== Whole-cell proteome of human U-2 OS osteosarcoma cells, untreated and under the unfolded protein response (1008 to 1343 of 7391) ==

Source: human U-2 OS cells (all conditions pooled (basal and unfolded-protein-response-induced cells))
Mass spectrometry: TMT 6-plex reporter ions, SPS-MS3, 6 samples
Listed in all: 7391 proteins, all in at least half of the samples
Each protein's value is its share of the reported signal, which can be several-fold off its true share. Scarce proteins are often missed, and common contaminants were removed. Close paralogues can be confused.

gene	protein id	protein	share (ppm)
BAIAP2L1	Q9UHR4	BAR/IMD domain-containing adapter protein 2-like 1	270
PSMA3	P25788	Proteasome subunit alpha type-3	270
CLIC4	Q9Y696	Chloride intracellular channel protein 4	270
PRDX4	Q13162	Peroxiredoxin-4	270
AGL	P35573	Glycogen debranching enzyme	270
USP10	Q14694	Ubiquitin carboxyl-terminal hydrolase 10	270
DDX24	Q9GZR7	ATP-dependent RNA helicase DDX24	270
PI4KA	P42356	Phosphatidylinositol 4-kinase alpha	270
CSNK2A1	P68400	Casein kinase II subunit alpha	270
TMPO	P42166	Lamina-associated polypeptide 2, isoform alpha	270
TRMT10C	Q7L0Y3	tRNA methyltransferase 10 homolog C	270
PITRM1	Q5JRX3	Presequence protease, mitochondrial	270
BICD2	Q8TD16	Protein bicaudal D homolog 2	270
PARP14	Q460N5	Protein mono-ADP-ribosyltransferase PARP14	270
DYNC1LI2	O43237	Cytoplasmic dynein 1 light intermediate chain 2	270
PIK3R4	Q99570	Phosphoinositide 3-kinase regulatory subunit 4	270
ANKFY1	Q9P2R3	Rabankyrin-5	270
UQCRC1	P31930	Cytochrome b-c1 complex subunit 1, mitochondrial	270
NAA25	Q14CX7	N-alpha-acetyltransferase 25, NatB auxiliary subunit	270
ERLIN1	O75477	Erlin-1	270
CDC42	P60953	Cell division control protein 42 homolog	260
UTP4	Q969X6	U3 small nucleolar RNA-associated protein 4 homolog	260
TUBGCP3	Q96CW5	Gamma-tubulin complex component 3	260
NOA1	Q8NC60	Nitric oxide-associated protein 1	260
CLINT1	Q14677	Clathrin interactor 1	260
MTR	Q99707	Methionine synthase	260
GLOD4	Q9HC38	Glyoxalase domain-containing protein 4	260
TTLL12	Q14166	Tubulin--tyrosine ligase-like protein 12	260
SRM	P19623	Spermidine synthase	260
EIF2B3	Q9NR50	Translation initiation factor eIF2B subunit gamma	260
ZC3H18	Q86VM9	Zinc finger CCCH domain-containing protein 18	260
GPKOW	Q92917	G-patch domain and KOW motifs-containing protein	260
WASHC5	Q12768	WASH complex subunit 5	260
SMARCC1	Q92922	SWI/SNF complex subunit SMARCC1	260
TCEA1	P23193	Transcription elongation factor A protein 1	260
MTPAP	Q9NVV4	Poly(A) RNA polymerase, mitochondrial	260
NUP54	Q7Z3B4	Nucleoporin p54	260
SNRNP70	P08621	U1 small nuclear ribonucleoprotein 70 kDa	260
RPL30	P62888	Large ribosomal subunit protein eL30	260
CPD	O75976	Carboxypeptidase D	260
VAPB	O95292	Vesicle-associated membrane protein-associated protein B/C	260
GFM1	Q96RP9	Elongation factor G, mitochondrial	260
U2AF2	P26368	Splicing factor U2AF 65 kDa subunit	260
ACOT7	O00154	Cytosolic acyl coenzyme A thioester hydrolase	260
EIF2AK2	P19525	Interferon-induced, double-stranded RNA-activated protein kinase	260
RPL19	P84098	Large ribosomal subunit protein eL19	260
RPL5	P46777	Large ribosomal subunit protein uL18	260
TKFC	Q3LXA3	Triokinase/FMN cyclase	260
EIF2B4	Q9UI10	Translation initiation factor eIF2B subunit delta	260
C9orf78	Q9NZ63	Splicing factor C9orf78	260
CCDC22	O60826	Coiled-coil domain-containing protein 22	260
ARFGAP2	Q8N6H7	ADP-ribosylation factor GTPase-activating protein 2	260
VPS13C	Q709C8	Intermembrane lipid transfer protein VPS13C	260
PTPN12	Q05209	Tyrosine-protein phosphatase non-receptor type 12	260
SLC25A12	O75746	Electrogenic aspartate/glutamate antiporter SLC25A12, mitochondrial	260
ZC3HAV1	Q7Z2W4	Zinc finger CCCH-type antiviral protein 1	260
PCMT1	P22061	Protein-L-isoaspartate(D-aspartate) O-methyltransferase	260
PSMA4	P25789	Proteasome subunit alpha type-4	260
SNX1	Q13596	Sorting nexin-1	260
CYFIP1	Q7L576	Cytoplasmic FMR1-interacting protein 1	260
CNBP	P62633	CCHC-type zinc finger nucleic acid binding protein	260
AP1B1	Q10567	AP-1 complex subunit beta-1	260
GCLC	P48506	Glutamate--cysteine ligase catalytic subunit	260
ACAT1	P24752	Acetyl-CoA acetyltransferase, mitochondrial	260
NDUFA10	O95299	NADH dehydrogenase [ubiquinone] 1 alpha subcomplex subunit 10, mitochondrial	260
NLN	Q9BYT8	Neurolysin, mitochondrial	260
RPL34	P49207	Large ribosomal subunit protein eL34	260
CNP	P09543	2',3'-cyclic-nucleotide 3'-phosphodiesterase	260
ATP5F1C	P36542	ATP synthase F(1) complex subunit gamma, mitochondrial	260
WDR75	Q8IWA0	WD repeat-containing protein 75	260
CAPN2	P17655	Calpain-2 catalytic subunit	260
TSN	Q15631	Translin	260
PPP1R18	Q6NYC8	Phostensin	260
RBM10	P98175	RNA-binding protein 10	260
HTATSF1	O43719	17S U2 SnRNP complex component HTATSF1	260
LMAN1	P49257	Protein ERGIC-53	260
TNS1	Q9HBL0	Tensin-1	260
SMG8	Q8ND04	Nonsense-mediated mRNA decay factor SMG8	260
WNK1	Q9H4A3	Serine/threonine-protein kinase WNK1	260
PSMA2	P25787	Proteasome subunit alpha type-2	260
NONO	Q15233	Non-POU domain-containing octamer-binding protein	260
RPSA	P08865	Small ribosomal subunit protein uS2	260
CDV3	Q9UKY7	Protein CDV3 homolog	260
CTNNB1	P35222	Catenin beta-1	260
PCBP1	Q15365	Poly(rC)-binding protein 1	260
ANP32E	Q9BTT0	Acidic leucine-rich nuclear phosphoprotein 32 family member E	260
TIMM44	O43615	Mitochondrial import inner membrane translocase subunit TIM44	250
GOLIM4	O00461	Golgi integral membrane protein 4	250
NIFK	Q9BYG3	MKI67 FHA domain-interacting nucleolar phosphoprotein	250
DDX10	Q13206	Probable ATP-dependent RNA helicase DDX10	250
CYRIB	Q9NUQ9	CYFIP-related Rac1 interactor B	250
DPYSL4	O14531	Dihydropyrimidinase-related protein 4	250
ACY1	Q03154	Aminoacylase-1	250
ARID1A	O14497	AT-rich interactive domain-containing protein 1A	250
BAG6	P46379	Large proline-rich protein BAG6	250
POLDIP3	Q9BY77	Polymerase delta-interacting protein 3	250
PRDX5	P30044	Peroxiredoxin-5, mitochondrial	250
RCC1	P18754	Regulator of chromosome condensation	250
NHERF1	O14745	Na(+)/H(+) exchange regulatory cofactor NHE-RF1	250
YWHAH	Q04917	14-3-3 protein eta	250
SUN1	O94901	SUN domain-containing protein 1	250
ALDH1B1	P30837	Aldehyde dehydrogenase X, mitochondrial	250
MMUT	P22033	Methylmalonyl-CoA mutase, mitochondrial	250
RTF1	Q92541	RNA polymerase-associated protein RTF1 homolog	250
OGFR	Q9NZT2	Opioid growth factor receptor	250
RPL15	P61313	Large ribosomal subunit protein eL15	250
APEH	P13798	Acylamino-acid-releasing enzyme	250
LRRFIP1	Q32MZ4	Leucine-rich repeat flightless-interacting protein 1	250
URB1	O60287	Nucleolar pre-ribosomal-associated protein 1	250
SH3PXD2B	A1X283	SH3 and PX domain-containing protein 2B	250
ARPC2	O15144	Actin-related protein 2/3 complex subunit 2	250
HTT	P42858	Huntingtin	250
FTO	Q9C0B1	Alpha-ketoglutarate-dependent dioxygenase FTO	250
FABP5	Q01469	Fatty acid-binding protein 5	250
PSMD5	Q16401	26S proteasome non-ATPase regulatory subunit 5	250
MPHOSPH10	O00566	U3 small nucleolar ribonucleoprotein protein MPP10	250
DDX54	Q8TDD1	ATP-dependent RNA helicase DDX54	250
MAGEB2	O15479	Melanoma-associated antigen B2	250
LAMB1	P07942	Laminin subunit beta-1	250
DDX56	Q9NY93	Probable ATP-dependent RNA helicase DDX56	250
QNG1	Q5T6V5	Queuosine 5'-phosphate N-glycosylase/hydrolase	250
TMEM43	Q9BTV4	Transmembrane protein 43	250
GALE	Q14376	UDP-glucose 4-epimerase	250
COX4I1	P13073	Cytochrome c oxidase subunit 4 isoform 1, mitochondrial	250
PMPCA	Q10713	Mitochondrial-processing peptidase subunit alpha	250
GSR	P00390	Glutathione reductase, mitochondrial	250
GTF2F2	P13984	General transcription factor IIF subunit 2	250
GSPT1	P15170	Eukaryotic peptide chain release factor GTP-binding subunit ERF3A	250
UTP11	Q9Y3A2	Probable U3 small nucleolar RNA-associated protein 11	250
PSMB5	P28074	Proteasome subunit beta type-5	250
SWAP70	Q9UH65	Switch-associated protein 70	250
SMARCE1	Q969G3	SWI/SNF-related matrix-associated actin-dependent regulator of chromatin subfamily E member 1	250
ELAVL1	Q15717	ELAV-like protein 1	250
DNAJC9	Q8WXX5	DnaJ homolog subfamily C member 9	250
POGZ	Q7Z3K3	Pogo transposable element with ZNF domain	250
DYNC1I2	Q13409	Cytoplasmic dynein 1 intermediate chain 2	250
THOP1	P52888	Thimet oligopeptidase	240
EXOC1	Q9NV70	Exocyst complex component 1	240
GRSF1	Q12849	G-rich sequence factor 1	240
PDE12	Q6L8Q7	2',5'-phosphodiesterase 12	240
ACOX1	Q15067	Peroxisomal acyl-coenzyme A oxidase 1	240
ARHGEF40	Q8TER5	Rho guanine nucleotide exchange factor 40	240
DHX57	Q6P158	Putative ATP-dependent RNA helicase DHX57	240
TPD52L2	O43399	Tumor protein D54	240
RPL10	P27635	Large ribosomal subunit protein uL16	240
DHX16	O60231	Pre-mRNA-splicing factor ATP-dependent RNA helicase DHX16	240
MRPL39	Q9NYK5	Large ribosomal subunit protein mL39	240
CUL2	Q13617	Cullin-2	240
STT3A	P46977	Dolichyl-diphosphooligosaccharide--protein glycosyltransferase subunit STT3A	240
OBSL1	O75147	Obscurin-like protein 1	240
NUP153	P49790	Nuclear pore complex protein Nup153	240
DNAJC10	Q8IXB1	DnaJ homolog subfamily C member 10	240
GNL1	P36915	Guanine nucleotide-binding protein-like 1	240
NUF2	Q9BZD4	Kinetochore protein Nuf2	240
NUP85	Q9BW27	Nuclear pore complex protein Nup85	240
KHDRBS1	Q07666	KH domain-containing, RNA-binding, signal transduction-associated protein 1	240
MLH1	P40692	DNA mismatch repair protein Mlh1	240
CEP170	Q5SW79	Centrosomal protein of 170 kDa	240
EP400	Q96L91	E1A-binding protein p400	240
EZHIP	Q86X51	EZH inhibitory protein	240
AACS	Q86V21	Acetoacetyl-CoA synthetase	240
DTX3L	Q8TDB6	E3 ubiquitin-protein ligase DTX3L	240
TFAM	Q00059	Transcription factor A, mitochondrial	240
RACGAP1	Q9H0H5	Rac GTPase-activating protein 1	240
RPL32	P62910	Large ribosomal subunit protein eL32	240
GPS1	Q13098	COP9 signalosome complex subunit 1	240
SNRPA1	P09661	U2 small nuclear ribonucleoprotein A'	240
CCDC6	Q16204	Coiled-coil domain-containing protein 6	240
RAD23B	P54727	UV excision repair protein RAD23 homolog B	240
ANXA3	P12429	Annexin A3	240
OXSR1	O95747	Serine/threonine-protein kinase OSR1	240
RPS25	P62851	Small ribosomal subunit protein eS25	240
NT5DC1	Q5TFE4	5'-nucleotidase domain-containing protein 1	240
NME1	P15531	Nucleoside diphosphate kinase A	240
CAPZB	P47756	F-actin-capping protein subunit beta	240
MPRIP	Q6WCQ1	Myosin phosphatase Rho-interacting protein	240
DSTN	P60981	Destrin	240
GYS1	P13807	Glycogen [starch] synthase, muscle	240
RPL31	P62899	Large ribosomal subunit protein eL31	240
ME2	P23368	NAD-dependent malic enzyme, mitochondrial	240
CCDC93	Q567U6	Coiled-coil domain-containing protein 93	240
ANKRD28	O15084	Serine/threonine-protein phosphatase 6 regulatory ankyrin repeat subunit A	240
H1-10	Q92522	Histone H1.10	240
ECE1	P42892	Endothelin-converting enzyme 1	240
NUP88	Q99567	Nuclear pore complex protein Nup88	240
CPA4	Q9UI42	Carboxypeptidase A4	240
NME7	Q9Y5B8	Nucleoside diphosphate kinase homolog 7	240
WDR82	Q6UXN9	WD repeat-containing protein 82	240
REXO2	Q9Y3B8	Oligoribonuclease, mitochondrial	240
PDHA1	P08559	Pyruvate dehydrogenase E1 component subunit alpha, somatic form, mitochondrial	240
PRIM1	P49642	DNA primase small subunit	240
GNL3	Q9BVP2	Guanine nucleotide-binding protein-like 3	240
PMPCB	O75439	Mitochondrial-processing peptidase subunit beta	240
ARHGAP1	Q07960	Rho GTPase-activating protein 1	240
RPL37A	P61513	Large ribosomal subunit protein eL43	240
KIFC1	Q9BW19	Kinesin-like protein KIFC1	240
CHERP	Q8IWX8	Calcium homeostasis endoplasmic reticulum protein	240
MTHFD2	P13995	Bifunctional methylenetetrahydrofolate dehydrogenase/cyclohydrolase, mitochondrial	240
LUZP1	Q86V48	Leucine zipper protein 1	240
MRPS27	Q92552	Small ribosomal subunit protein mS27	230
PEBP1	P30086	Phosphatidylethanolamine-binding protein 1	230
GRB2	P62993	Growth factor receptor-bound protein 2	230
RAE1	P78406	mRNA export factor RAE1	230
NSUN5	Q96P11	28S rRNA (cytosine-C(5))-methyltransferase	230
NUDT5	Q9UKK9	ADP-sugar pyrophosphatase	230
POLE	Q07864	DNA polymerase epsilon catalytic subunit A	230
UPF2	Q9HAU5	Regulator of nonsense transcripts 2	230
CDK1	P06493	Cyclin-dependent kinase 1	230
EPS15L1	Q9UBC2	Epidermal growth factor receptor substrate 15-like 1	230
FUBP3	Q96I24	Far upstream element-binding protein 3	230
MPST	P25325	3-mercaptopyruvate sulfurtransferase	230
ASCC3	Q8N3C0	Activating signal cointegrator 1 complex subunit 3	230
TRIP10	Q15642	Cdc42-interacting protein 4	230
PRPF19	Q9UMS4	Pre-mRNA-processing factor 19	230
SEPTIN10	Q9P0V9	Septin-10	230
ILK	Q13418	Scaffold protein ILK	230
PRPF4	O43172	U4/U6 small nuclear ribonucleoprotein Prp4	230
TLN2	Q9Y4G6	Talin-2	230
RPL27	P61353	Large ribosomal subunit protein eL27	230
IPO8	O15397	Importin-8	230
COPS4	Q9BT78	COP9 signalosome complex subunit 4	230
RPS26	P62854	Small ribosomal subunit protein eS26	230
FAF1	Q9UNN5	FAS-associated factor 1	230
NMD3	Q96D46	60S ribosomal export protein NMD3	230
PLEKHA5	Q9HAU0	Pleckstrin homology domain-containing family A member 5	230
FSTL1	Q12841	Follistatin-related protein 1	230
AFG2A	Q8NB90	ATPase family gene 2 protein homolog A	230
AP2B1	P63010	AP-2 complex subunit beta	230
FLOT2	Q14254	Flotillin-2	230
HAT1	O14929	Histone acetyltransferase type B catalytic subunit	230
HNRNPDL	O14979	Heterogeneous nuclear ribonucleoprotein D-like	230
LARP4	Q71RC2	La-related protein 4	230
LYAR	Q9NX58	Cell growth-regulating nucleolar protein	230
VDAC3	Q9Y277	Non-selective voltage-gated ion channel VDAC3	230
TRMT1	Q9NXH9	tRNA (guanine(26)-N(2))-dimethyltransferase	230
HOOK3	Q86VS8	Protein Hook homolog 3	230
ABCF2	Q9UG63	ATP-binding cassette sub-family F member 2	230
SKP1	P63208	S-phase kinase-associated protein 1	230
ZC3H14	Q6PJT7	Zinc finger CCCH domain-containing protein 14	230
TMED10	P49755	Transmembrane emp24 domain-containing protein 10	230
PALS2	Q9NZW5	Protein PALS2	230
SYAP1	Q96A49	Synapse-associated protein 1	230
TBC1D13	Q9NVG8	TBC1 domain family member 13	230
PRMT3	O60678	Protein arginine N-methyltransferase 3	230
GDI1	P31150	Rab GDP dissociation inhibitor alpha	230
CRK	P46108	Adapter molecule crk	230
SCARB2	Q14108	Lysosome membrane protein 2	230
ZC3H4	Q9UPT8	Zinc finger CCCH domain-containing protein 4	230
SAFB	Q15424	Scaffold attachment factor B1	230
RRP9	O43818	U3 small nucleolar RNA-interacting protein 2	220
EHD4	Q9H223	EH domain-containing protein 4	220
CPSF3	Q9UKF6	Cleavage and polyadenylation specificity factor subunit 3	220
SLC12A2	P55011	Solute carrier family 12 member 2	220
NSDHL	Q15738	Sterol-4-alpha-carboxylate 3-dehydrogenase, decarboxylating	220
SMNDC1	O75940	Survival of motor neuron-related-splicing factor 30	220
SUGP2	Q8IX01	SURP and G-patch domain-containing protein 2	220
RPL7L1	Q6DKI1	Ribosomal protein uL30-like	220
CCDC86	Q9H6F5	Coiled-coil domain-containing protein 86	220
CBX3	Q13185	Chromobox protein homolog 3	220
PNO1	Q9NRX1	RNA-binding protein PNO1	220
SEC23A	Q15436	Protein transport protein Sec23A	220
DDAH2	O95865	Putative hydrolase DDAH2	220
CLTB	P09497	Clathrin light chain B	220
GMPPA	Q96IJ6	Mannose-1-phosphate guanylyltransferase regulatory subunit alpha	220
PTK7	Q13308	Inactive tyrosine-protein kinase 7	220
SNX2	O60749	Sorting nexin-2	220
SLC25A1	P53007	Tricarboxylate transport protein, mitochondrial	220
CDC37	Q16543	Hsp90 co-chaperone Cdc37	220
PSME2	Q9UL46	Proteasome activator complex subunit 2	220
MRPS22	P82650	Small ribosomal subunit protein mS22	220
HNRNPA0	Q13151	Heterogeneous nuclear ribonucleoprotein A0	220
SBDS	Q9Y3A5	Ribosome maturation protein SBDS	220
ERBIN	Q96RT1	Erbin	220
HSPBP1	Q9NZL4	Hsp70-binding protein 1	220
USP24	Q9UPU5	Ubiquitin carboxyl-terminal hydrolase 24	220
MYO18A	Q92614	Unconventional myosin-XVIIIa	220
CDK5RAP3	Q96JB5	CDK5 regulatory subunit-associated protein 3	220
CSK	P41240	Tyrosine-protein kinase CSK	220
PPME1	Q9Y570	Protein phosphatase methylesterase 1	220
FKBP5	Q13451	Peptidyl-prolyl cis-trans isomerase FKBP5	220
ILKAP	Q9H0C8	Integrin-linked kinase-associated serine/threonine phosphatase 2C	220
RNF40	O75150	E3 ubiquitin-protein ligase BRE1B	220
IST1	P53990	IST1 homolog	220
BROX	Q5VW32	BRO1 domain-containing protein BROX	220
CCDC124	Q96CT7	Coiled-coil domain-containing protein 124	220
DPYSL3	Q14195	Dihydropyrimidinase-related protein 3	220
PI4K2A	Q9BTU6	Phosphatidylinositol 4-kinase type 2-alpha	220
FAM50A	Q14320	Protein FAM50A	220
SEC63	Q9UGP8	Translocation protein SEC63 homolog	220
MLEC	Q14165	Malectin	220
YWHAB	P31946	14-3-3 protein beta/alpha	220
CAMSAP2	Q08AD1	Calmodulin-regulated spectrin-associated protein 2	220
MAP2K1	Q02750	Dual specificity mitogen-activated protein kinase kinase 1	220
DECR1	Q16698	2,4-dienoyl-CoA reductase [(3E)-enoyl-CoA-producing], mitochondrial	220
TP53I3	Q53FA7	Quinone oxidoreductase PIG3	220
SGTA	O43765	Small glutamine-rich tetratricopeptide repeat-containing protein alpha	220
AK2	P54819	Adenylate kinase 2, mitochondrial	220
TXNDC12	O95881	Thioredoxin domain-containing protein 12	220
SF1	Q15637	Splicing factor 1	220
BLVRB	P30043	Flavin reductase (NADPH)	220
ELAC2	Q9BQ52	Zinc phosphodiesterase ELAC protein 2	220
POLDIP2	Q9Y2S7	Polymerase delta-interacting protein 2	220
YKT6	O15498	Synaptobrevin homolog YKT6	220
BYSL	Q13895	Bystin	220
MRPL37	Q9BZE1	Large ribosomal subunit protein mL37	220
INTS13	Q9NVM9	Integrator complex subunit 13	220
MAP1S	Q66K74	Microtubule-associated protein 1S	220
CDK2	P24941	Cyclin-dependent kinase 2	220
CAP2	P40123	Adenylyl cyclase-associated protein 2	220
MRPS5	P82675	Small ribosomal subunit protein uS5m	220
RIC8A	Q9NPQ8	Chaperone Ric-8A	220
PAK2	Q13177	Serine/threonine-protein kinase PAK 2	220
AP1M1	Q9BXS5	AP-1 complex subunit mu-1	220
PDLIM5	Q96HC4	PDZ and LIM domain protein 5	220
OCIAD2	Q56VL3	OCIA domain-containing protein 2	220
CNN2	Q99439	Calponin-2	220
UTP25	Q68CQ4	U3 small nucleolar RNA-associated protein 25 homolog	220
ITGA6	P23229	Integrin alpha-6	220
ATP6V1C1	P21283	V-type proton ATPase subunit C 1	220
RPL27A	P46776	Large ribosomal subunit protein uL15	220
GSN	P06396	Gelsolin	210
PGM3	O95394	Phosphoacetylglucosamine mutase	210
DIS3L2	Q8IYB7	DIS3-like exonuclease 2	210
RPLP1	P05386	Large ribosomal subunit protein P1	210
BRIX1	Q8TDN6	Ribosome biogenesis protein BRX1 homolog	210
BPNT1	O95861	3'(2'),5'-bisphosphate nucleotidase 1	210
FBN2	P35556	Fibrillin-2	210
EHBP1	Q8NDI1	EH domain-binding protein 1	210
DNAJB11	Q9UBS4	DnaJ homolog subfamily B member 11	210
BSG	P35613	Basigin	210
PSMD14	O00487	26S proteasome non-ATPase regulatory subunit 14	210
CASK	O14936	Peripheral plasma membrane protein CASK	210
NPLOC4	Q8TAT6	Nuclear protein localization protein 4 homolog	210
ENO3	P13929	Beta-enolase	210
HIP1	O00291	Huntingtin-interacting protein 1	210
PPAT	Q06203	Amidophosphoribosyltransferase	210